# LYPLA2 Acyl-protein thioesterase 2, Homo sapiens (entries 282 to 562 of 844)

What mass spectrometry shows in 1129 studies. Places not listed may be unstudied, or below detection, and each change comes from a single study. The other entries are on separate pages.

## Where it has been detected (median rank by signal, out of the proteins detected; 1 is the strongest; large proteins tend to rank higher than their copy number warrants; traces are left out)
luminal progenitor cells — rank 1600 of 5800 (1 study)
fibroblasts (Homo sapiens with human cytomegalovirus) — rank 1800 of 6600 (1 study)
H4 cells — rank 1500 of 5100 (1 study)
1BR3-hTERT cells — rank 1900 of 7400 (1 study)
myotubes — rank 1500 of 4800 (1 study)
Purkinje cells — rank 1300 of 3400 (1 study)
bone marrow leukemic blasts — rank 1000 of 2200 (1 study)
right atrium — rank 1600 of 5200 (2 studies)
A549-ACE2 cells — rank 1600 of 5400 (2 studies, 1600 to 1700)
bone marrow — rank 1400 of 3800 (2 studies, 1200 to 1500)
medulloblastoma tumor — rank 2000 of 8300 (1 study)
H1299 cells — rank 1900 of 7300 (3 studies, 1300 to 2300)
lung microvascular endothelial cells — rank 1500 of 4600 (1 study)
blastocyst — rank 1700 of 5800 (1 study)
coronary artery smooth muscle cells — rank 1300 of 3600 (2 studies)
lymphoblastoid cells — rank 1300 of 3600 (2 studies, 1300 to 1400)
Calu-3 cells — rank 1900 of 7400 (2 studies, 1600 to 2200)
left ventricle — rank 1600 of 5000 (5 studies, 1100 to 2400)
myoblasts — rank 1300 of 3400 (1 study)
granulosa cells — rank 1400 of 4000 (4 studies, 1100 to 2000)
H460 cells — rank 1800 of 6500 (1 study)
astrocytes — rank 1500 of 4800 (2 studies, 1200 to 1900)
MRC-5 cells — rank 1500 of 4700 (2 studies)
SNU-C5 cells — rank 2000 of 8000 (1 study)
paraganglioma — rank 1300 of 3500 (1 study)
pheochromocytoma cells — rank 1400 of 3600 (1 study)
HCT116 cells — rank 1700 of 5400 (30 studies, middle half 1400 to 2000)
Jurkat cells — rank 1700 of 5900 (18 studies, middle half 1500 to 1900)
Capan-2 cells — rank 1100 of 2400 (3 studies, 1000 to 1200)
ML-2 cells — rank 1700 of 5800 (1 study)
carotid atherosclerotic plaque — rank 1500 of 4400 (1 study)
MDA-MB-415 cells — rank 1400 of 4000 (1 study)
CD8+ T cells — rank 1100 of 2400 (2 studies, 940 to 1300)
CD34+ hematopoietic stem/progenitor cells — rank 1900 of 7000 (1 study)
semen — rank 960 of 1800 (1 study)
HFFF2 cells — rank 1900 of 6700 (1 study)
urinary bladder — rank 1500 of 4600 (1 study)
ocular surface — rank 910 of 1600 (1 study)
anterior lens capsule — rank 1700 of 5500 (1 study)
thyroid — rank 1000 of 1900 (1 study)
pelvis bone marrow — rank 1700 of 5500 (1 study)
THP-1 cells — rank 1600 of 5100 (15 studies, middle half 1200 to 2000)
OCI-AML3 cells — rank 1500 of 4300 (3 studies, 1000 to 1500)
astrocytes (Homo sapiens with Severe acute respiratory syndrome coronavirus 2) — rank 1700 of 5600 (1 study)
U251 cells — rank 1900 of 6600 (2 studies, 1800 to 2000)
alveolar type 2 epithelial cells — rank 1200 of 2600 (1 study)
choroid plexus organoids — rank 1800 of 6300 (1 study)
U2OS cells — rank 1700 of 5200 (18 studies, middle half 1200 to 2200)
liver spheroids — rank 1800 of 5900 (1 study)
tumor-associated macrophages — rank 1600 of 4700 (2 studies, 860 to 2300)
BT40 cells — rank 1600 of 4600 (1 study)
brainstem organoids — rank 1300 of 3000 (1 study)
OVCAR-8 cells — rank 1900 of 6300 (2 studies, 1100 to 2600)
colon mucosa — rank 1400 of 3700 (4 studies, 950 to 2700)
K562 cells — rank 1800 of 6000 (20 studies, middle half 1400 to 2100)
peripheral blood leukocytes — rank 1500 of 4100 (1 study)
MelJuSo cells — rank 1700 of 5000 (2 studies, 990 to 2300)
CFPAC-1 cells — rank 1100 of 2100 (1 study)
iPSC-derived macrophages — rank 1700 of 5300 (3 studies, 1600 to 2400)
primary hepatocytes — rank 1600 of 4900 (3 studies, 930 to 1700)
hepatocyte spheroids — rank 1300 of 3200 (3 studies, 680 to 1400)
differentiated neural progenitor cells — rank 1800 of 5900 (1 study)
A2780 cells — rank 2000 of 7300 (3 studies, 1200 to 3200)
myoblasts (Homo sapiens with Zika virus) — rank 1400 of 3300 (1 study)
Huh7 cells — rank 2000 of 7000 (12 studies, middle half 980 to 2400)
exocrine pancreas — rank 1800 of 5800 (2 studies, 1500 to 2100)
B cells — rank 1300 of 2900 (3 studies, 520 to 1700)
Huh7 cells (Homo sapiens with Severe acute respiratory syndrome coronavirus 2) — rank 1800 of 5900 (2 studies, 1200 to 2400)
cardiac organoids — rank 1700 of 5200 (2 studies, 1500 to 1900)
SW48 cells — rank 1400 of 3400 (1 study)
lung tumor — rank 1600 of 4700 (5 studies, 1000 to 2700)
iPSC-derived retinal pigment epithelium — rank 2100 of 7600 (1 study)
foreskin fibroblasts — rank 1300 of 3000 (3 studies, 890 to 3000)
HGEK-16 gingival keratinocytes (Homo sapiens with Aggregatibacter aphrophilus) — rank 1400 of 3300 (1 study)
BJ-5ta cells — rank 1900 of 6400 (1 study)
HFFF-TERT fibroblasts (Homo sapiens with Human betaherpesvirus 5) — rank 2000 of 7000 (2 studies, 1700 to 2300)
kidney cortex — rank 1600 of 4600 (2 studies, 1200 to 2100)
HGEK-16 gingival keratinocytes (Homo sapiens with Aggregatibacter actinomycetemcomitans) — rank 1400 of 3300 (1 study)
NCI-H1568 cells — rank 2000 of 7200 (1 study)
HFF-1 cells — rank 1700 of 4700 (4 studies, 1000 to 3200)
Caco-2 cells — rank 1700 of 4900 (6 studies, 830 to 2700)
interventricular septum — rank 1800 of 5400 (1 study)
kidney — rank 1500 of 3900 (5 studies, 1100 to 3400)
endothelial cells — rank 1600 of 4300 (1 study)
internal thoracic artery endothelial cells — rank 1300 of 3000 (1 study)
SK-N-BE(2) cells — rank 2000 of 6600 (2 studies)
HGEK-16 gingival keratinocytes (Homo sapiens with Aggregatibacter aphrophilus with Aggregatibacter actinomycetemcomitans) — rank 1400 of 3300 (1 study)
amniotic fluid cells — rank 1300 of 2700 (1 study)
colon organoids — rank 1400 of 3300 (3 studies, 1000 to 1500)
SET-2 cells — rank 1900 of 5900 (1 study)
GAMG cells — rank 2000 of 7000 (2 studies, 1700 to 2400)
cholangiocytes — rank 2100 of 7500 (1 study)
hepatocytes — rank 1600 of 4300 (6 studies, 840 to 3200)
HAP1 cells — rank 2000 of 6700 (8 studies, middle half 1700 to 2600)
Huh7 cells (Homo sapiens with Zika virus) — rank 1000 of 1800 (1 study)
iPSC-derived neural cells — rank 2200 of 8300 (1 study)
esophagus — rank 1700 of 4600 (4 studies, 900 to 2100)
menstrual blood-derived mesenchymal stem cells — rank 890 of 1300 (1 study)
monocytes (Homo sapiens with Zika virus) — rank 1300 of 2800 (1 study)
vertebra bone marrow — rank 1800 of 5400 (1 study)
Ramos cells — rank 1700 of 4500 (5 studies, 1500 to 1800)
proximal colon — rank 980 of 1600 (1 study)
GSC456 glioblastoma stem cells — rank 2100 of 7000 (1 study)
A549 cells (Homo sapiens with Influenza B virus) — rank 1800 of 5300 (1 study)
DLD-1 cells — rank 1700 of 4600 (7 studies, 950 to 3200)
distal colon — rank 990 of 1600 (1 study)
neutrophils — rank 1300 of 2900 (5 studies, 980 to 1700)
peripheral blood leukemia cells — rank 1900 of 5600 (3 studies, 1800 to 2100)
HEK293T cells — rank 1800 of 5500 (38 studies, middle half 1400 to 2500)
pancreatic ductal adenocarcinoma cells — rank 950 of 1400 (1 study)
HK-2 cells — rank 1700 of 4600 (2 studies, 1200 to 2200)
uterine fluid — rank 1200 of 2400 (1 study)
Flp-In 293 cells — rank 2200 of 7700 (1 study)
Huh7 cells (Homo sapiens with Poliovirus) — rank 1100 of 1800 (1 study)
neural stem cells — rank 2300 of 8400 (2 studies, 1500 to 3100)
JJN-3 cells — rank 2300 of 8400 (1 study)
HPDE cells — rank 1300 of 2500 (1 study)
nasal epithelium ALI culture (Homo sapiens with Severe acute respiratory syndrome coronavirus 2) — rank 1700 of 4300 (1 study)
HaCaT cells (Homo sapiens with Human alphaherpesvirus 1) — rank 1900 of 5800 (1 study)
Burkitt lymphoma tumor — rank 1800 of 4900 (1 study)
gingival fibroblasts (Homo sapiens with Human alphaherpesvirus 1) — rank 1800 of 5200 (1 study)
TT cells — rank 2300 of 8100 (1 study)
NALM-6 cells — rank 2300 of 8100 (1 study)
HEK293 cells — rank 2100 of 6500 (38 studies, middle half 1800 to 2500)
VCaP cells — rank 2000 of 6300 (2 studies, 1500 to 2500)
SW480 cells — rank 2100 of 6900 (7 studies, 1200 to 4000)
HCC1937 cells — rank 1600 of 4100 (1 study)
induced hepatocytes — rank 2000 of 5900 (1 study)
CD8+ CAR-T cells — rank 2100 of 6400 (1 study)
SK-N-BE(2) cells (Homo sapiens with Human alphaherpesvirus 3) — rank 1900 of 5600 (1 study)
TEX cells — rank 2100 of 6800 (1 study)
nasal epithelium ALI culture — rank 1700 of 4300 (1 study)
monocytes — rank 1400 of 2900 (4 studies, 1300 to 1500)
Hs 766T cells — rank 1300 of 2400 (2 studies, 1200 to 1400)
NCI-H1975 cells — rank 2300 of 7900 (1 study)
prostate cancer cells — rank 2400 of 8400 (2 studies, 1000 to 3700)
mesenchymal stem cells — rank 2100 of 6300 (3 studies, 1300 to 3100)
MFM223 and MDA-MB-231 cells — rank 2200 of 6900 (1 study)
HMEC-1 cells — rank 1500 of 3300 (1 study)
pericytes — rank 2100 of 6500 (1 study)
AC16 cells — rank 2100 of 6500 (2 studies, 1900 to 2300)
JSQ-3 cells — rank 1500 of 3300 (1 study)
ARPE-19 cells — rank 2100 of 6600 (2 studies, 1300 to 2900)
U-87 MG cells — rank 1900 of 5200 (4 studies, 730 to 2500)
Huh7 xenograft tumor (Homo sapiens with Mus musculus) — rank 1700 of 4400 (1 study)
terminal ileum — rank 1000 of 1500 (1 study)
tonsil — rank 1900 of 5000 (1 study)
SK-HEP-1 cells — rank 1600 of 3600 (1 study)
MKL-1 cells (Homo sapiens with Merkel cell polyomavirus) — rank 1700 of 3900 (1 study)
MCF-7 cells — rank 1900 of 5000 (25 studies, middle half 1600 to 2700)
HCA2 fibroblasts — rank 1200 of 2000 (1 study)
T47D cells — rank 2000 of 5700 (4 studies, 1500 to 3000)
T24 cells — rank 2300 of 7700 (2 studies, 2200 to 2500)
blood neutrophils — rank 1700 of 4000 (6 studies, 1100 to 2900)
A549 cells (Homo sapiens with Influenza A virus) — rank 2200 of 7100 (4 studies, 1700 to 4600)
heart left ventricle — rank 2000 of 5500 (3 studies, 1300 to 3200)
Huh7 cells (Homo sapiens with Dengue virus) — rank 1100 of 1800 (1 study)
Caco-2 cells (Homo sapiens with Severe acute respiratory syndrome coronavirus 2) — rank 1900 of 5100 (4 studies, 1600 to 2100)
bone marrow mesenchymal progenitor cells — rank 1600 of 3500 (1 study)
HEK293T cells (Homo sapiens with Severe acute respiratory syndrome coronavirus 2) — rank 1900 of 5200 (1 study)
CD4+ T cells — rank 1900 of 5200 (4 studies, 810 to 4400)
monocyte-derived dendritic cells — rank 1200 of 2100 (1 study)
liver — rank 1900 of 4800 (17 studies, middle half 1400 to 2200)
diffuse intrinsic pontine glioma cells — rank 1400 of 2600 (1 study)
cortical neurons — rank 1300 of 2200 (1 study)
bone marrow plasma cells — rank 1900 of 4900 (2 studies, 1200 to 2600)
Ishikawa cells — rank 1700 of 3900 (1 study)
LNCaP AI cells — rank 2200 of 6700 (1 study)
tumor interstitial fluid — rank 1300 of 2200 (1 study)
H4 neuroglioma cells — rank 1600 of 3500 (1 study)
SW620 cells — rank 2200 of 6700 (4 studies, 1600 to 3600)
pancreatic stroma — rank 1200 of 2000 (1 study)
endometrium — rank 1700 of 4000 (1 study)
MO3.13 cells — rank 1600 of 3200 (1 study)
22Rv1 cells — rank 2000 of 5100 (8 studies, middle half 1600 to 2800)
KBM-7 cells — rank 2400 of 7500 (1 study)
CD34+ bone marrow cells — rank 1800 of 4100 (1 study)
HSB-2 cells — rank 1600 of 3300 (1 study)
HMy2.C1R cells — rank 2500 of 7700 (1 study)
umbilical cord blood — rank 1300 of 2200 (1 study)
HGEK-16 gingival keratinocytes — rank 1600 of 3100 (1 study)
PANC-1 and stellate cell co-culture — rank 1300 of 2200 (1 study)
peripheral blood AML blasts — rank 2100 of 5500 (1 study)
skin-derived mast cells — rank 1800 of 4100 (1 study)
astrocytes (Homo sapiens with Human immunodeficiency virus 1 with Severe acute respiratory syndrome coronavirus 2) — rank 2100 of 5600 (1 study)
LOUCY cells — rank 1700 of 3600 (1 study)
A431/CCKBR cells — rank 1700 of 3500 (1 study)
LM2 cells — rank 2400 of 7400 (1 study)
293T cells — rank 2100 of 5400 (2 studies, 1700 to 2500)
iPSC-derived endothelial cells — rank 2300 of 6700 (1 study)
A-498 cells — rank 2400 of 7400 (1 study)
urothelial tumor cells — rank 1700 of 3700 (1 study)
pancreatic β-like cell spheroids — rank 1400 of 2400 (1 study)
MOLT-16 cells — rank 1700 of 3400 (1 study)
RPTEC/TERT1 cells — rank 1600 of 3300 (2 studies, 1400 to 1900)
HK-2 cells (Homo sapiens with Severe acute respiratory syndrome coronavirus 2) — rank 1900 of 4300 (1 study)
H1792 cells — rank 1500 of 2900 (1 study)
KM12C cells — rank 2400 of 6800 (1 study)
BT-549 cells — rank 2400 of 7000 (3 studies, 1200 to 2500)
SCC61 cells — rank 1600 of 3300 (1 study)
triple-negative breast cancer cells — rank 1400 of 2300 (1 study)
premotor cortex — rank 1700 of 3700 (1 study)
QBI-293 cells — rank 2400 of 7000 (1 study)
NCI-H1650 cells — rank 1700 of 3300 (1 study)
NB1 cells — rank 2600 of 8300 (2 studies, 2300 to 3000)
293T cells (Homo sapiens with Severe acute respiratory syndrome coronavirus 2) — rank 2500 of 7600 (1 study)
BT-474 cells — rank 2300 of 6100 (3 studies, 830 to 2300)
HFFF-TERT fibroblasts (Homo sapiens with human cytomegalovirus) — rank 2200 of 5800 (1 study)
143B cells — rank 2000 of 4500 (1 study)
MDA-MB-231 cells — rank 2000 of 4700 (31 studies, middle half 1700 to 2400)
brain microvascular endothelial cells — rank 2000 of 4900 (5 studies, 1900 to 2300)
CA1 region of hippocampus — rank 2100 of 5300 (1 study)
left ventricle myocardium — rank 1500 of 2700 (1 study)
white matter — rank 2100 of 5200 (2 studies, 1800 to 2500)
OVCAR-3 cells — rank 2700 of 8700 (2 studies, 1800 to 3700)
Expi293F cells — rank 1700 of 3400 (1 study)
skin — rank 1800 of 3600 (8 studies, middle half 1700 to 2000)
skeletal muscle — rank 1800 of 3700 (4 studies, 1300 to 3500)
SUP-T1 cells — rank 1500 of 2700 (2 studies, 1200 to 1900)
frontal lobe — rank 1600 of 3000 (1 study)
skin fibroblasts — rank 2000 of 4400 (7 studies, 1400 to 3600)
dental pulp stem cells — rank 2000 of 4400 (1 study)
skeletal muscle fibers — rank 1400 of 2200 (1 study)
MIA PaCa-2 cells — rank 2300 of 6100 (8 studies, middle half 1800 to 3000)
ABC-1 cells — rank 1700 of 3300 (1 study)
jejunal enterocytes — rank 2400 of 6200 (1 study)
A549-hACE2 cells — rank 2500 of 6700 (1 study)
NCI-H929 cells — rank 2800 of 8500 (1 study)
A549 cells (Homo sapiens with Severe acute respiratory syndrome coronavirus 2) — rank 1900 of 4100 (4 studies, 800 to 2100)
A549-hACE2 cells (Homo sapiens with Severe acute respiratory syndrome coronavirus 2) — rank 2500 of 6700 (1 study)
dermal fibroblasts — rank 2200 of 5300 (6 studies, 1700 to 3100)
BE(2)-C cells — rank 2600 of 7400 (1 study)
SU-DIPGXIII cells — rank 1600 of 2600 (1 study)
placenta barrier model — rank 2600 of 7000 (1 study)
SK-N-BE(2)-C cells — rank 2100 of 4700 (1 study)
WM-266-4 cells — rank 1500 of 2500 (1 study)
ALL-SIL cells — rank 1800 of 3300 (1 study)
MEG-01 cells — rank 2600 of 7300 (2 studies, 1100 to 4200)
OE33 cells — rank 2100 of 4600 (2 studies, 1600 to 2600)
fibroblasts — rank 2500 of 6800 (5 studies, 1800 to 4500)
glioma stem cells — rank 2900 of 8500 (2 studies, 2100 to 3700)
breast — rank 2500 of 6600 (2 studies, 2400 to 2700)
H226 cells — rank 1700 of 3100 (1 study)
AML blasts — rank 2400 of 5800 (2 studies, 1700 to 3000)
vertebra — rank 2400 of 5700 (1 study)
PEER cells — rank 1800 of 3400 (1 study)
cultured cancer cells — rank 2900 of 8300 (1 study)
COR-L24 cells — rank 2900 of 8500 (1 study)
PeTa cells — rank 1900 of 3700 (1 study)
OCI cells — rank 1700 of 2900 (1 study)
AC16 cells (Homo sapiens with Severe acute respiratory syndrome coronavirus 2) — rank 2100 of 4400 (1 study)
olfactory bulb — rank 1700 of 2700 (1 study)
LN-229 cells — rank 1700 of 2900 (1 study)
ascending colon — rank 1500 of 2300 (1 study)
mammary epithelial and breast cancer cell lines — rank 2100 of 4300 (1 study)
stratum corneum — rank 1900 of 3500 (1 study)
sperm — rank 2300 of 5000 (5 studies, 1200 to 3400)
sensorimotor cortex — rank 1800 of 3200 (1 study)
A549 cells — rank 2600 of 6400 (23 studies, middle half 1800 to 2900)
soleus muscle — rank 2400 of 5800 (1 study)
kidney tubules — rank 2300 of 5000 (1 study)
meibomian gland carcinoma cells — rank 2000 of 3800 (1 study)
ECRF24 cells — rank 1900 of 3300 (1 study)
P12-ICHIKAWA cells — rank 1900 of 3300 (1 study)
trophectoderm stem cells — rank 1800 of 3000 (1 study)
HFFF-TERT fibroblasts — rank 2700 of 6900 (2 studies)
cervical squamous cell carcinoma cells — rank 2600 of 6300 (1 study)
myocardium — rank 2500 of 6000 (1 study)
cardiac fibroblasts — rank 2000 of 3900 (1 study)
LGG275 astrocytoma cells — rank 2400 of 5300 (1 study)
A673 cells — rank 2500 of 5900 (2 studies, 2300 to 2700)
iPSC-derived astrocytes — rank 2700 of 6900 (3 studies, 1200 to 3400)
cardiac microtissue — rank 1900 of 3300 (1 study)
middle temporal gyrus — rank 1900 of 3200 (1 study)
HFFF-TERT fibroblasts (Homo sapiens with Vaccinia virus) — rank 2700 of 6900 (2 studies)
skin mast cells — rank 1800 of 2900 (1 study)
PL45 cells — rank 1600 of 2500 (1 study)
proximal tubular epithelial cells — rank 2600 of 6400 (1 study)
hippocampus — rank 2100 of 4200 (3 studies, 1200 to 2200)
aortic valve — rank 2000 of 3800 (1 study)
neuroblastoma cells — rank 2000 of 3800 (1 study)